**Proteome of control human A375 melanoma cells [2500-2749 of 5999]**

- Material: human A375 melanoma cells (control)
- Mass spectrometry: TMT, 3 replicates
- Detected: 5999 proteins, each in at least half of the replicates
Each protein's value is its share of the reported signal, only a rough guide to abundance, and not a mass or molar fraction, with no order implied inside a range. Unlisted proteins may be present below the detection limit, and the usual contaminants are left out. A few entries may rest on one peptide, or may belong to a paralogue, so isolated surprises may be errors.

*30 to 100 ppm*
- A0A096LPI6 Utp12 domain-containing protein
- A0A140VJQ7 Testicular tissue protein Li 133
- A0A140VKA9 Testis secretory sperm-binding protein Li 236P
- A0A1W2PRB8 Cofactor required for Sp1 transcriptional activation subunit 6
- A0A384MR25 Epididymis secretory sperm binding protein
- A0A3B3ISV5 Leucine-rich repeat-containing protein 57
- A0A3B3ITX4 ATP synthase subunit g, mitochondrial
- A0A4D5RBK2 Annexin
- A0A669KAX9 Ribosomal_L2_C domain-containing protein
- A8K079 Methyl-CpG-binding protein 2
- A8K2X6 cDNA FLJ77840, highly similar to Homo sapiens solute carrier family 43, member 3 (SLC43A3), mRNA
- A8K874 N-alpha-acetyltransferase 35, NatC auxiliary subunit
- AAMP Angio-associated migratory cell protein
- AARS2 Alanine--tRNA ligase, mitochondrial
- AARSD1 Alanyl-tRNA editing protein Aarsd1
- ADAM17 Disintegrin and metalloproteinase domain-containing protein 17
- AGPAT3 1-acyl-sn-glycerol-3-phosphate acyltransferase gamma
- AKAP17A A-kinase anchor protein 17A
- AKR7A2 Aflatoxin B1 aldehyde reductase member 2
- ALG8 Alpha-1,3-glucosyltransferase
- ANAPC5 Anaphase-promoting complex subunit 5
- ANKRD28 Ankyrin repeat domain 28, isoform CRA_c
- AP2S1 AP complex subunit sigma
- APOBEC3B DNA dC->dU-editing enzyme APOBEC-3B
- APRT Adenine phosphoribosyltransferase
- ARFGEF1 ADP-ribosylation factor guanine nucleotide-exchange factor 1(Brefeldin A-inhibited), isoform CRA_a
- ARHGAP35 ARHGAP35
- ARPC5L Actin-related protein 2/3 complex subunit 5
- ATG3 Ubiquitin-like-conjugating enzyme ATG3
- ATP6V1D V-type proton ATPase subunit D
- ATR Serine/threonine-protein kinase ATR
- AXL Tyrosine-protein kinase receptor UFO
- B2R6J3 cDNA, FLJ92974, highly similar to Homo sapiens methylmalonic aciduria (cobalamin deficiency) type B(MMAB), mRNA
- B2R749 cDNA, FLJ93285, highly similar to Homo sapiens cell division cycle associated 3 (CDCA3), mRNA
- B2R7C7 Alkaline phosphatase
- B2RB57 Ubiquitin-like modifier-activating enzyme ATG7
- B3KMB8 cDNA FLJ10654 fis, clone NT2RP2005901, highly similar to FAST kinase domains-containing protein 2
- B3KQB4 PRA1 family protein
- B3KRG2 General transcription and DNA repair factor IIH helicase subunit XPB
- B3KT69 VPS35 endosomal protein-sorting factor-like
- B4DP22 Carboxypeptidase
- B4DP77 28S ribosomal protein S10, mitochondrial
- B4DTX4 cDNA FLJ59756, highly similar to Ras GTPase-activating protein 1
- B7Z970 Integrator complex subunit 9
- BAP1 Ubiquitin carboxyl-terminal hydrolase
- BICD2 Protein bicaudal D homolog 2
- BPTF Nucleosome-remodeling factor subunit BPTF
- BRAT1 Integrator complex assembly factor BRAT1
- BUD13 BUD13 homolog
- C11orf98 Uncharacterized protein C11orf98
- C12orf43 Protein CUSTOS
- C15orf24 ER membrane protein complex subunit 7
- CACTIN Splicing factor Cactin
- CAMSAP2 Calmodulin-regulated spectrin-associated protein 2
- CAPN7 Calpain-7
- CBL E3 ubiquitin-protein ligase CBL
- CCS Superoxide dismutase copper chaperone
- CD151 Tetraspanin
- CD2AP CD2-associated protein
- CD9 Tetraspanin
- CFAP298-TCP10L CFAP298-TCP10L readthrough
- CFL2 Cofilin 2 (Muscle), isoform CRA_a
- CHAF1A Chromatin assembly factor 1 subunit A
- CHMP1A Charged multivesicular body protein 1a
- CLCC1 Chloride channel CLIC-like protein 1
- CLNS1A Methylosome subunit pICln
- CLTA Clathrin light chain A
- CNIH4 Protein cornichon homolog 4
- COG6 Conserved oligomeric Golgi complex subunit 6
- COPS7B COP9 signalosome complex subunit 7b
- COX7A2L Cytochrome c oxidase subunit 7A2-like, mitochondrial
- CRIP2 Cysteine-rich protein 2
- CSRP2 Cysteine and glycine-rich protein 2
- CTDSPL2 CTD (Carboxy-terminal domain, RNA polymerase II, polypeptide A) small phosphatase like 2, isoform CRA_a
- CZIB CXXC motif containing zinc binding protein
- DBR1 Lariat debranching enzyme
- DCAF7 DDB1- and CUL4-associated factor 7
- DDX59 Probable ATP-dependent RNA helicase DDX59
- DHODH Dihydroorotate dehydrogenase (quinone), mitochondrial
- DHRS4 Dehydrogenase/reductase SDR family member 4
- DIABLO Direct IAP-binding protein with low pI
- DIPK2A Divergent protein kinase domain 2A
- DKFZp667O1614 Solute carrier family 25 (Mitochondrial deoxynucleotide carrier), member 19, isoform CRA_a
- DNAJC5 DnaJ homolog subfamily C member 5
- DSN1 Kinetochore-associated protein DSN1 homolog
- DST Dystonin
- E5KT65 DNA-directed RNA polymerase II subunit E
- EARS2 Nondiscriminating glutamyl-tRNA synthetase EARS2, mitochondrial
- ECSIT Evolutionarily conserved signaling intermediate in Toll pathway, mitochondrial
- EDEM3 alpha-1,2-Mannosidase
- ELMO1 Engulfment and cell motility protein 1
- EMC4 ER membrane protein complex subunit 4
- EPB41L1 Band 4.1-like protein 1
- ERCC1 DNA excision repair protein ERCC-1
- ERMP1 Endoplasmic reticulum metallopeptidase 1
- EXOC3 Exocyst complex component 3
- FAHD1 Oxaloacetate tautomerase FAHD1, mitochondrial
- FAM20B Glycosaminoglycan xylosylkinase
- FKBP5 Peptidyl-prolyl cis-trans isomerase FKBP5
- FYCO1 FYVE and coiled-coil domain-containing protein 1
- GAA Glucosidase, alpha acid (Pompe disease, glycogen storage disease type II), isoform CRA_a
- GM2A Ganglioside GM2 activator
- GMPR2 GMP reductase
- GNB4 Guanine nucleotide-binding protein subunit beta-4
- GOLGA1 Golgi autoantigen, golgin subfamily a, 1, isoform CRA_a
- GORAB RAB6-interacting golgin
- GPSM1 G-protein-signaling modulator 1
- GPX4 Glutathione peroxidase
- H3F3A Histone H3
- HEATR1 HEAT repeat-containing protein 1
- HEL-S-303 Epididymis secretory protein Li 303
- HERC4 Hect domain and RLD 4, isoform CRA_b
- HLA-DRB1 HLA class II histocompatibility antigen, DRB1 beta chain
- HNRNPLL Heterogeneous nuclear ribonucleoprotein L-like
- HSBP1 Heat shock factor-binding protein 1
- IDH3G Isocitrate dehydrogenase
- IFIH1 Interferon-induced helicase C domain-containing protein 1
- INTS13 Integrator complex subunit 13
- JUNB Ribonuclease
- KBTBD2 Kelch repeat and BTB (POZ) domain containing 2
- KDM5B [histone H3]-trimethyl-L-lysine(4) demethylase
- LAMA5 Laminin subunit alpha-5
- LPP LPP protein
- LSM7 U6 snRNA-associated Sm-like protein LSm7
- LYPD3 Ly6/PLAUR domain-containing protein 3
- LZIC Protein LZIC
- MAD1L1 Mitotic spindle assembly checkpoint protein MAD1
- MADD MAP kinase-activating death domain protein
- MAP2K6 Mitogen-activated protein kinase kinase 6
- MCU Calcium uniporter protein, mitochondrial
- METTL3 N(6)-adenosine-methyltransferase catalytic subunit METTL3
- MIA2 Melanoma inhibitory activity protein 2
- MIF Epididymis secretory sperm binding protein
- MIPEP Mitochondrial intermediate peptidase
- MPHOSPH1 M-phase phosphoprotein 1, isoform CRA_a
- MPHOSPH8 M-phase phosphoprotein 8
- MPZL1 Myelin protein zero-like 1, isoform CRA_b
- MRPL39 Large ribosomal subunit protein mL39
- MRPS17 MRPS17 protein
- MRPS2 Mitochondrial ribosomal protein S2, isoform CRA_a
- MRPS35 Small ribosomal subunit protein mS35
- MRPS7 Mitochondrial ribosomal protein S7, isoform CRA_a
- MSH3 DNA mismatch repair protein Msh3
- MYL6B Myosin light chain 6B
- NAGLU Alpha-N-acetylglucosaminidase
- NBAS NBAS subunit of NRZ tethering complex
- NCAM1 Neural cell adhesion molecule 1
- NDUFA2 NADH dehydrogenase [ubiquinone] 1 alpha subcomplex subunit 2
- NDUFA6 NADH dehydrogenase [ubiquinone] 1 alpha subcomplex subunit 6
- NDUFB11 NADH dehydrogenase [ubiquinone] 1 beta subcomplex subunit 11, mitochondrial
- NDUFB6 NADH dehydrogenase [ubiquinone] 1 beta subcomplex subunit 6
- NDUFS4 NADH dehydrogenase [ubiquinone] iron-sulfur protein 4, mitochondrial
- NF1 Neurofibromin
- NIT1 Deaminated glutathione amidase
- NME1 Nucleoside diphosphate kinase A
- NME2P1 Putative nucleoside diphosphate kinase
- NNMT NNMT protein
- NPEPL1 Probable aminopeptidase NPEPL1
- NPM3 Nucleoplasmin-3
- NSD2 Histone-lysine N-methyltransferase NSD2
- NUDT15 Nucleotide triphosphate diphosphatase NUDT15
- NUDT19 Acyl-coenzyme A diphosphatase NUDT19
- OPTN Optineurin
- OR5AC2 Olfactory receptor
- OSBPL9 Oxysterol-binding protein
- OSTF1 Osteoclast-stimulating factor 1
- OTUD6B ubiquitinyl hydrolase 1
- PDCL3 Phosducin-like protein 3
- PDLIM5 PDZ and LIM domain protein 5
- PEA15 Astrocytic phosphoprotein PEA-15
- PEF1 Epididymis secretory sperm binding protein
- PEX16 Peroxisomal membrane protein PEX16
- PIN1 Peptidyl-prolyl cis-trans isomerase NIMA-interacting 1
- PIN4 Peptidyl-prolyl cis-trans isomerase NIMA-interacting 4
- PIP4K2B Phosphatidylinositol 5-phosphate 4-kinase type-2 beta
- POGLUT1 Protein O-glucosyltransferase 1
- POTEJ POTE ankyrin domain family member J
- PPAN-P2RY11 HCG2039996
- PPFIA1 Liprin-alpha-1
- PRAF2 PRA1 family protein
- PRKRA Interferon-inducible double-stranded RNA-dependent protein kinase activator A
- PSMG1 Proteasome assembly chaperone 1
- PTPN9 PTPN9 protein
- Q59FR8 Galectin
- Q59GT1 IkappaB kinase
- Q9BQD0 NLN protein
- QTRT1 Queuine tRNA-ribosyltransferase catalytic subunit 1
- QTRT2 Queuine tRNA-ribosyltransferase accessory subunit 2
- RAB1B Ras-related protein Rab-1B
- RABGGTB Geranylgeranyl transferase type-2 subunit beta
- RAD18 RING-type E3 ubiquitin transferase
- RB1CC1 RB1-inducible coiled-coil protein 1
- RBFOX2 RNA binding protein fox-1 homolog 2
- RBM22 Pre-mRNA-splicing factor RBM22
- RCN3 Reticulocalbin-3
- RER1 Protein RER1
- RP2 Protein XRP2
- RPS6KA1 Ribosomal protein S6 kinase alpha-1
- RRAS2 Ras-related protein R-Ras2
- S100A6 Protein S100-A6
- SAMD4B Protein Smaug homolog 2
- SARS2 serine--tRNA ligase
- SBNO1 Protein strawberry notch homolog 1
- SCARB2 Lysosome membrane protein 2
- SEC62 Translocation protein SEC62
- SENP3-EIF4A1 SENP3-EIF4A1 readthrough (NMD candidate)
- SH3PXD2B SH3 and PX domain-containing protein 2B
- SLC29A1 Equilibrative nucleoside transporter 1
- SLC30A5 Proton-coupled zinc antiporter SLC30A5
- SLU7 Pre-mRNA-splicing factor SLU7
- SMAD4 Mothers against decapentaplegic homolog
- SNRPB2 U2 small nuclear ribonucleoprotein B''
- SNX4 Sorting nexin-4
- SP1 Transcription factor Sp1
- SPCS2 Signal peptidase complex subunit 2
- SRC Proto-oncogene tyrosine-protein kinase Src
- SRFBP1 Serum response factor-binding protein 1
- SRP9 Signal recognition particle 9 kDa protein
- STK26 Serine/threonine-protein kinase 26
- SYNE1 Nesprin-1
- SYT-SSX2 Fusion protein SYT-SSX2
- TACO1 Translational activator of cytochrome c oxidase 1
- TARBP2 RISC-loading complex subunit TARBP2
- TCAF2 TRPM8 channel-associated factor 2
- THG1L Probable tRNA(His) guanylyltransferase
- THOC5 THO complex subunit 5
- THOC6 THO complex subunit 6
- TIGAR Fructose-2,6-bisphosphatase TIGAR
- TIMP3 Metalloproteinase inhibitor 3
- TK1 Thymidine kinase, cytosolic
- TMA16 Translation machinery-associated protein 16
- TMEM165 Putative divalent cation/proton antiporter TMEM165
- TMEM223 Transmembrane protein 223
- TMX2 Thioredoxin-related transmembrane protein 2
- TPD52L2 Tumor protein D54
- TRADD Tumor necrosis factor receptor type 1-associated DEATH domain protein
- TRIP10 Cdc42-interacting protein 4
- UAP1L1 UDP-N-acetylhexosamine pyrophosphorylase-like protein 1
- UBE2A Ubiquitin-conjugating enzyme E2 A
- UBE2Q1 Ubiquitin-conjugating enzyme E2 Q1
- UBE2Z Ubiquitin-conjugating enzyme E2 Z
- UBLCP1 Ubiquitin-like domain-containing CTD phosphatase 1
- UFM1 Ubiquitin-fold modifier 1
- WDR41 WD repeat-containing protein 41
- WDR48 WD repeat-containing protein 48
- XPO6 Exportin-6
- YRDC Threonylcarbamoyl-AMP synthase
- ZC3H4 Zinc finger CCCH domain-containing protein 4
- ZGPAT Zinc finger CCCH-type with G patch domain-containing protein
- ZNF687 Zinc finger protein 687